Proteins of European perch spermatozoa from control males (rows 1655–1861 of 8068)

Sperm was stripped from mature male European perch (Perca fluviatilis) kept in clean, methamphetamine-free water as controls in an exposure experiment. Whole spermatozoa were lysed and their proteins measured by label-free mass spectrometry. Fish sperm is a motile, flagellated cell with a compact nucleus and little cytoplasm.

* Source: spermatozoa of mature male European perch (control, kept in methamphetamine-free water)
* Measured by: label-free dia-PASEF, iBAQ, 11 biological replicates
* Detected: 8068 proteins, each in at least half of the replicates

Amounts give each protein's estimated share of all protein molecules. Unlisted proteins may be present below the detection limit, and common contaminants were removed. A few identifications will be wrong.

Gene,Accession,Protein name,Share (ppm),Detected in
PFLUV_G00009850,A0A6A5FQT7,40S ribosomal protein S6,19,6/11
PFLUV_G00244940,A0A6A5E187,UBC core domain-containing protein,19,8/11
PFLUV_G00206660,A0A6A5EGI2,EF-hand domain-containing protein,19,8/11
TSFM,A0A6A5FFL3,"Elongation factor Ts, mitochondrial",19,11/11
PFLUV_G00150200,A0A6A5ELB7,Alpha-aspartyl dipeptidase,19,8/11
PFLUV_G00160270,A0A6A5EM30,Deoxyribonuclease TATDN1,19,11/11
PFLUV_G00125470,A0A6A5ES74,UBC core domain-containing protein,19,7/11
EPR50_G00035210,A0A484DGN1,Mimecan,19,11/11
PFLUV_G00227590,A0A6A5EB68,Schlafen AlbA-2 domain-containing protein,19,10/11
PFLUV_G00129750,A0A6A5E3H9,Uncharacterized protein,19,9/11
PFLUV_G00136310,A0A6A5EXV7,Uncharacterized protein,19,9/11
EPR50_G00058410,A0A484D6V0,MARVEL domain-containing protein,19,8/11
PFLUV_G00266470,A0A6A5DNQ5,Centrosomal protein of 83 kDa,19,11/11
PFLUV_G00069580,A0A6A5FGG0,WH2 domain-containing protein,19,10/11
EPR50_G00177470,A0A484CBC4,Isoaspartyl peptidase/L-asparaginase,19,8/11
PFLUV_G00183500,A0A484CI44,Homeobox domain-containing protein,19,10/11
PFLUV_G00166380,A0A6A5EQK7,Amino acid permease/ SLC12A domain-containing protein,19,8/11
EPR50_G00014560,A0A484DKE7,Interferon-induced GTP-binding protein Mx,18,11/11
PFLUV_G00091520,A0A6A5F924,CKLF-like MARVEL transmembrane domain-containing protein 6,18,7/11
EPR50_G00002160,A0A484DQU5,Coronin,18,11/11
PFLUV_G00277810,A0A6A5E6P5,NACHT-associated domain-containing protein,18,10/11
EPR50_G00180130,A0A484CCR6,DUF3719 domain-containing protein,18,11/11
PFLUV_G00174920,A0A6A5E9M5,SPRY domain-containing SOCS box protein 3,18,11/11
PFLUV_G00162790,A0A6A5EXI4,C2H2-type domain-containing protein,18,10/11
EPR50_G00205290,A0A484C4H7,Mitochondrial fission regulator,18,11/11
EPR50_G00178020,A0A484CHD2,Transmembrane protein 72,18,8/11
PFLUV_G00214570,A0A6A5DSS2,Protein kinase domain-containing protein,18,10/11
EPR50_G00015720,A0A484DLA6,Uncharacterized protein,18,10/11
EPR50_G00025440,A0A484DI38,Cleft lip and palate transmembrane protein 1,18,10/11
PFLUV_G00092810,A0A6A5FA17,Transcription initiation factor TFIID component TAF4 C-terminal domain-containing protein,18,8/11
PFLUV_G00259720,A0A6A5E4D9,B30.2/SPRY domain-containing protein,18,11/11
PFLUV_G00063380,A0A6A5F7K9,Protein kinase domain-containing protein,18,10/11
PFLUV_G00258800,A0A6A5DPI5,MAP7 domain-containing protein,18,10/11
EPR50_G00189200,A0A484C9B7,LRRCT domain-containing protein,18,10/11
PFLUV_G00166900,A0A6A5EYG9,Uncharacterized protein,18,11/11
EPR50_G00207250,A0A484C6C1,Dystrobrevin alpha,18,10/11
PFLUV_G00225220,A0A6A5DS50,"Interferon-induced, double-stranded RNA-activated protein kinase",18,10/11
EPR50_G00207960,A0A484C669,RRM domain-containing protein,18,8/11
PFLUV_G00003450,A0A6A5FGJ4,Sleeping Beauty transposase HTH domain-containing protein,18,9/11
PFLUV_G00188140,A0A6A5DV55,POM121 transmembrane nucleoporin,18,11/11
PFLUV_G00001480,A0A6A5FLE4,UTP--glucose-1-phosphate uridylyltransferase,18,11/11
EPR50_G00052960,A0A484DCM1,Synaptosomal-associated protein 29,18,11/11
PFLUV_G00053540,A0A6A5FLN2,GST N-terminal domain-containing protein,18,8/11
PFLUV_G00270510,A0A6A5DYQ6,EF-hand domain-containing protein,18,7/11
PFLUV_G00217990,A0A6A5ESG3,Membrane bound O-acyltransferase domain containing 2b,18,11/11
PFLUV_G00082780,A0A6A5F8Q8,Regulator of chromosome condensation,18,11/11
EPR50_G00074450,A0A484D4W1,BIG2 domain-containing protein,18,11/11
PFLUV_G00218440,A0A6A5ESK3,Uncharacterized protein,18,11/11
PFLUV_G00124110,A0A6A5F233,Uncharacterized protein,18,9/11
PFLUV_G00191180,A0A6A5DV16,Coiled-coil domain-containing protein 169,18,9/11
EPR50_G00062630,A0A484DAL4,Valine--tRNA ligase,18,11/11
EPR50_G00172950,A0A484CGD7,HMG box domain-containing protein,18,11/11
PFLUV_G00188130,A0A6A5EBI7,Uncharacterized protein,18,11/11
PFLUV_G00108010,A0A6A5E938,Ubiquitin-like protease family profile domain-containing protein,18,11/11
EPR50_G00042230,A0A484DF48,CHCH domain-containing protein,18,10/11
PFLUV_G00257800,A0A6A5DPF5,F-box domain-containing protein,18,9/11
EPR50_G00097290,A0A484CZF0,HMG box domain-containing protein,18,9/11
PFLUV_G00163490,A0A6A5ENG3,"NADH dehydrogenase [ubiquinone] iron-sulfur protein 2, mitochondrial",18,11/11
PFLUV_G00160810,A0A6A5ESF3,Fibronectin type-III domain-containing protein,18,6/11
EPR50_G00025180,A0A484DJP5,Homeobox protein cut-like,18,9/11
PFLUV_G00096430,A0A6A5F0G8,Genetic suppressor element-like domain-containing protein,18,11/11
PFLUV_G00038550,A0A6A5EP25,Charged multivesicular body protein 4b,18,11/11
PFLUV_G00214860,A0A6A5E329,C2 Aida-type domain-containing protein,18,7/11
EPR50_G00077840,A0A484D7Q8,TAR DNA-binding protein 43,18,10/11
EPR50_G00161180,A0A484CIJ0,GYF domain-containing protein,18,9/11
PFLUV_G00002240,A0A6A5FQ69,COMM domain-containing protein 1,18,9/11
EPR50_G00057850,A0A484D6R1,Hemojuvelin BMP co-receptor,18,11/11
EPR50_G00239160,A0A484BYV6,Calponin-homology (CH) domain-containing protein,17,10/11
PFLUV_G00190140,A0A6A5EJA1,Actin-binding LIM protein 3,17,11/11
PFLUV_G00205510,A0A6A5EFV3,CS domain-containing protein,17,11/11
PFLUV_G00241010,A0A6A5E514,Sulfotransferase,17,8/11
EPR50_G00011780,A0A484DJR1,RING-type domain-containing protein,17,9/11
PFLUV_G00201560,A0A6A5ETQ8,MADF domain-containing protein,17,11/11
PFLUV_G00007750,A0A6A5FRJ6,Jupiter microtubule associated homolog 1a,17,9/11
PFLUV_G00054630,A0A6A5FLT4,Letm1 RBD domain-containing protein,17,11/11
PFLUV_G00217500,A0A6A5ED90,G-protein coupled receptors family 1 profile domain-containing protein,17,7/11
PFLUV_G00127920,A0A6A5F692,Uncharacterized protein,17,10/11
EPR50_G00187550,A0A484CEC2,Protein FAM167A,17,9/11
PFLUV_G00263220,A0A6A5E2M0,RAD51 interacting motif domain-containing protein,17,10/11
PFLUV_G00224900,A0A6A5DS38,ADF-H domain-containing protein,17,8/11
EPR50_G00119050,A0A484CVP5,SWI/SNF-related matrix-associated actin-dependent regulator of chromatin subfamily A-like protein 1,17,11/11
EPR50_G00212600,A0A484C8H2,ALMS motif domain-containing protein,17,11/11
PFLUV_G00039460,A0A6A5EPJ4,"UDP-D-xylose:beta-D-glucoside alpha-1,3-D-xylosyltransferase",17,11/11
PFLUV_G00125600,A0A6A5F3Z1,Large ribosomal subunit protein eL42,17,6/11
EPR50_G00243600,A0A484BXX4,Myb/SANT-like DNA-binding domain-containing protein,17,10/11
EPR50_G00182370,A0A484CIF8,Uncharacterized protein,17,7/11
EPR50_G00002200,A0A484DQ39,Kinesin-like protein,17,11/11
PFLUV_G00238700,A0A6A5EHM4,Fibrinogen C-terminal domain-containing protein,17,9/11
PFLUV_G00241300,A0A6A5EC86,Leucine-rich repeat-containing protein 59,17,11/11
PFLUV_G00256510,A0A6A5DZ84,Carboxypeptidase B,17,8/11
EPR50_G00244660,A0A484BYI1,Uncharacterized protein,17,6/11
EPR50_G00231460,A0A484C043,Cleavage and polyadenylation specificity factor subunit 6,17,10/11
EPR50_G00056400,A0A484DDA7,Uncharacterized protein,17,8/11
EPR50_G00080150,A0A484D6S7,CHCH domain-containing protein,17,11/11
EPR50_G00033350,A0A484DE18,Sphingomyelin phosphodiesterase 4,17,11/11
PFLUV_G00009550,A0A6A5EZ63,Alpha-1D adrenergic receptor,17,7/11
EPR50_G00081780,A0A484D6E9,Uncharacterized protein,17,8/11
EPR50_G00077790,A0A484D5J3,Nicotinamide-nucleotide adenylyltransferase,17,11/11
EPR50_G00087890,A0A484D2K2,Small VCP/p97-interacting protein,17,6/11
PFLUV_G00073940,A0A6A5FCY5,Neurogenic locus notch homolog protein 1,17,10/11
PFLUV_G00166070,A0A6A5EQI3,NACHT domain-containing protein,17,11/11
PFLUV_G00106900,A0A6A5E8L3,"Glutaredoxin-2, mitochondrial",17,8/11
PFLUV_G00073910,A0A6A5F468,Mitochondrial-processing peptidase subunit alpha,17,11/11
PFLUV_G00170920,A0A6A5EY28,Guanylate cyclase,17,11/11
PFLUV_G00053820,A0A6A5FE61,Breast carcinoma-amplified sequence 1,17,11/11
PFLUV_G00197550,A0A6A5EDM3,Proteasome subunit beta,17,10/11
EPR50_G00062880,A0A484DAS2,Atrophin 1,17,8/11
PFLUV_G00065110,A0A6A5F2G5,Ras-GAP domain-containing protein,17,9/11
PFLUV_G00162120,A0A6A5EXE3,tRNA methyltransferase 10 homolog A,17,8/11
PFLUV_G00062550,A0A6A5FE55,Glutathione synthetase,17,10/11
PFLUV_G00157950,A0A6A5E0B4,Costars domain-containing protein,17,11/11
PFLUV_G00060160,A0A6A5FJJ2,GPI transamidase component PIG-T,17,11/11
EPR50_G00207070,A0A484CBM9,ELM2 domain-containing protein,17,6/11
EPR50_G00150770,A0A484CSF5,Nucleoporin NUP42,17,11/11
PFLUV_G00134450,A0A6A5EZ73,BAG family molecular chaperone regulator 1,17,8/11
PFLUV_G00236620,A0A6A5E3T8,WD repeat-containing protein 35,17,11/11
PFLUV_G00043870,A0A6A5FFN7,ER membrane protein complex subunit 3,17,8/11
PFLUV_G00151990,A0A6A5EJY2,S100/CaBP-9k-type calcium binding subdomain domain-containing protein,17,6/11
PFLUV_G00258140,A0A6A5EH30,Apolipoprotein D,17,8/11
PFLUV_G00186750,A0A6A5EGG4,Protein FAM122A-like,17,10/11
PFLUV_G00101580,A0A6A5FFF0,WASH complex subunit 4,17,7/11
PFLUV_G00015450,A0A6A5FPG5,NACHT LRR and PYD domain-containing protein,17,7/11
EPR50_G00180970,A0A484CC79,J domain-containing protein,16,9/11
PFLUV_G00150740,A0A6A5F2U6,C-type lectin domain-containing protein,16,9/11
PFLUV_G00074710,A0A6A5FHI5,Uncharacterized protein,16,11/11
PFLUV_G00167600,A0A6A5EDZ5,RING-type domain-containing protein,16,11/11
EPR50_G00116370,A0A484CUX1,PHD-type domain-containing protein,16,7/11
PFLUV_G00026540,A0A6A5FL57,Cadherin domain-containing protein,16,6/11
EPR50_G00007250,A0A484DQC5,72 kDa type IV collagenase,16,10/11
PFLUV_G00210230,A0A6A5EBA2,Stathmin,16,6/11
PFLUV_G00016530,A0A6A5FPJ9,KASH domain-containing protein,16,11/11
PFLUV_G00216230,A0A6A5E3B6,peptidyl-tRNA hydrolase,16,7/11
EPR50_G00090010,A0A484D3P4,DNA repair protein RAD52 homolog,16,10/11
PFLUV_G00059750,A0A6A5FJG3,G-protein coupled receptors family 2 profile 2 domain-containing protein,16,10/11
PFLUV_G00095660,A0A6A5F7W5,ADP-dependent glucokinase,16,10/11
PFLUV_G00131750,A0A6A5F3I5,Protein kinase domain-containing protein,16,11/11
PFLUV_G00277530,A0A6A5DW12,Uncharacterized protein,16,10/11
PFLUV_G00020120,A0A6A5FLX0,Homeobox domain-containing protein,16,10/11
EPR50_G00047610,A0A484DAA9,Uncharacterized protein,16,9/11
EPR50_G00167810,A0A484CLE2,E3 ubiquitin-protein ligase RNF170,16,9/11
PFLUV_G00106170,A0A6A5F1L3,RAB6-interacting golgin,16,11/11
PFLUV_G00034330,A0A6A5FMB2,Tyrosine-protein phosphatase domain-containing protein,16,9/11
PFLUV_G00035560,A0A6A5FKU3,C2 domain-containing protein,16,7/11
EPR50_G00000650,A0A484DMM2,Neural-cadherin,16,10/11
EPR50_G00112360,A0A484CYD8,Rho guanine nucleotide exchange factor 9,16,11/11
EPR50_G00092970,A0A484D3Z6,DAGKc domain-containing protein,16,10/11
EPR50_G00040420,A0A484DHU6,Uncharacterized protein,16,9/11
PFLUV_G00169540,A0A6A5EEV4,Uncharacterized protein,16,7/11
PFLUV_G00041740,A0A6A5FNV2,IF rod domain-containing protein,16,10/11
PFLUV_G00184040,A0A6A5EMS1,Serpin domain-containing protein,16,9/11
PFLUV_G00193940,A0A6A5EK88,Telomeric single stranded DNA binding POT1/Cdc13 domain-containing protein,16,11/11
PFLUV_G00168190,A0A6A5DZF9,40S ribosomal protein S4,16,7/11
PFLUV_G00203580,A0A6A5EU74,Nucleoporin NUP188,16,11/11
PFLUV_G00161230,A0A6A5ESJ0,Uncharacterized protein,16,6/11
PFLUV_G00266560,A0A6A5DY39,Coiled-coil domain-containing protein 3,16,9/11
PFLUV_G00036200,A0A6A5FMP6,Phosphatidylglycerophosphatase and protein-tyrosine phosphatase 1,16,10/11
PFLUV_G00044440,A0A6A5FJY3,SUZ RNA-binding domain-containing,16,10/11
LZTS2,A0A6A5EBL1,Leucine zipper putative tumor suppressor 2 homolog,16,11/11
PFLUV_G00051990,A0A6A5FDS6,DNA (cytosine-5-)-methyltransferase,16,11/11
PFLUV_G00156310,A0A6A5EGV0,Large ribosomal subunit protein eL30,16,9/11
PFLUV_G00171010,A0A6A5DZV0,Uncharacterized protein,16,10/11
EPR50_G00161200,A0A484CMY8,DUF647 domain-containing protein,16,10/11
PFLUV_G00092150,A0A6A5EH13,B30.2/SPRY domain-containing protein,16,11/11
EPR50_G00170940,A0A484CF87,Acetyl-CoA carboxylase kinase,16,11/11
PFLUV_G00179510,A0A6A5EUS3,"2,3-cyclic-nucleotide 3-phosphodiesterase",16,11/11
EPR50_G00200690,A0A484C3B5,SRCR domain-containing protein,16,8/11
PFLUV_G00086880,A0A6A5FBN3,C-type lectin domain-containing protein,16,11/11
EPR50_G00183390,A0A484C7V5,G-protein coupled receptors family 1 profile domain-containing protein,16,7/11
PFLUV_G00062380,A0A6A5ENJ0,C2 domain-containing protein,16,8/11
PFLUV_G00043030,A0A6A5FJN7,Retinoic acid receptor gamma,16,10/11
EPR50_G00043500,A0A484DGC2,"Dynein heavy chain 1, axonemal",16,11/11
EPR50_G00157530,A0A484CFR4,TOG domain-containing protein,16,11/11
EPR50_G00111790,A0A484CYC0,SH2 domain-containing protein,16,8/11
PFLUV_G00270280,A0A6A5DMQ0,Chimaerin,16,11/11
PFLUV_G00197560,A0A6A5E3X9,Hydroxymethylglutaryl-CoA synthase,15,10/11
EPR50_G00113720,A0A484CS86,BPL/LPL catalytic domain-containing protein,15,6/11
PFLUV_G00256320,A0A6A5DPA8,Glycine--tRNA ligase,15,11/11
PFLUV_G00265690,A0A6A5DMW2,Serine/threonine-protein kinase,15,8/11
PFLUV_G00148350,A0A6A5F3I2,Interleukin-1 receptor accessory protein-like 1,15,9/11
PFLUV_G00175200,A0A6A5EUQ7,EF-hand domain-containing protein,15,8/11
PFLUV_G00040810,A0A6A5EPT8,Major facilitator superfamily (MFS) profile domain-containing protein,15,6/11
EPR50_G00088260,A0A484D2H3,"Protein inhibitor of activated STAT, 1b",15,9/11
PFLUV_G00108930,A0A6A5EXM4,Mediator of RNA polymerase II transcription subunit 26,15,9/11
PFLUV_G00236190,A0A6A5DRA0,Proteasome subunit alpha type,15,10/11
PFLUV_G00169300,A0A6A5F1N8,Ig-like domain-containing protein,15,10/11
PFLUV_G00050250,A0A6A5FMS2,Stathmin,15,10/11
PFLUV_G00131180,A0A6A5E3T3,RING-type domain-containing protein,15,10/11
PFLUV_G00158000,A0A6A5F3F3,thiopurine S-methyltransferase,15,11/11
PFLUV_G00076140,A0A6A5FHZ8,C2 domain-containing protein,15,11/11
PFLUV_G00161190,A0A6A5F218,Uncharacterized protein,15,8/11
PFLUV_G00145820,A0A6A5EW33,Ig-like domain-containing protein,15,10/11
EPR50_G00081570,A0A484D797,Death domain-containing protein,15,9/11
EPR50_G00231490,A0A484C065,Ninjurin 2,15,7/11
EPR50_G00230110,A0A484C4Q1,BHLH domain-containing protein,15,8/11
EPR50_G00067510,A0A484D9K8,Aromatic-L-amino-acid decarboxylase,15,9/11
EPR50_G00052910,A0A484DBZ8,t-plasminogen activator,15,11/11
EPR50_G00208990,A0A484C5M7,Mitochondrial proton/calcium exchanger protein,15,11/11
EPR50_G00120840,A0A484CW66,CARD domain-containing protein,15,10/11
PFLUV_G00094700,A0A6A5F7P6,F-actin-capping protein subunit alpha,15,11/11
EPR50_G00081640,A0A484D6P8,BHLH domain-containing protein,15,9/11
EPR50_G00170190,A0A484CEA6,Lysosome membrane protein 2-like,15,11/11
PFLUV_G00079730,A0A6A5FGG7,Sulfotransferase,15,11/11
PFLUV_G00125020,A0A6A5F7L9,MAP7 domain-containing protein 3,15,11/11
PFLUV_G00228820,A0A6A5DQJ2,Exocyst complex component Sec6,15,10/11
PFLUV_G00267550,A0A6A5E0Y3,Mitochondrial-processing peptidase subunit beta,15,8/11
PFLUV_G00088000,A0A6A5EFW5,MAP7 domain-containing protein 1-like,15,10/11
EPR50_G00116280,A0A484CV16,Interleukin-1 receptor accessory protein-like 1,15,11/11